## CELE_Y87G2A.19 – LITAF domain-containing protein in Caenorhabditis elegans [Q56VY4]

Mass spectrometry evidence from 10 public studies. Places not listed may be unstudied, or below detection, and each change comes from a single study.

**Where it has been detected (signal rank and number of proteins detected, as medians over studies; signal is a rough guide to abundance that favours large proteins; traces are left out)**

- whole body  no. 2600 of 5100 (3 studies, 1600 to 2600)
- whole animal  no. 2900 of 5500 (2 studies, 2500 to 3200)
- whole organism  no. 3000 of 5300 (1 study)
- young adult  no. 3100 of 4900 (1 study)

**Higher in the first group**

- whole 4-day-old adult Caenorhabditis elegans EG1285 unc-47p::GFP GABAergic reporter worms; 200 µg/mL silica nanoparticles vs water mock control: 1.7-fold (n=6)

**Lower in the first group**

- insoluble fraction of lysate from non-synchronized hsp-17 deletion Caenorhabditis elegans heated at 37 °C; added Sip1 vs no added chaperone: 2.3-fold (n=4)
- whole adult C. elegans worms; day 5 vs day 1 of adulthood, wild type: quantified only in WT day 1 (n=4)

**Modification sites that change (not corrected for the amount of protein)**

- S16 phosphorylation (Q56VY4): L1 larvae of Caenorhabditis elegans; daf-15 knockdown vs control: 2.1-fold lower (n=10)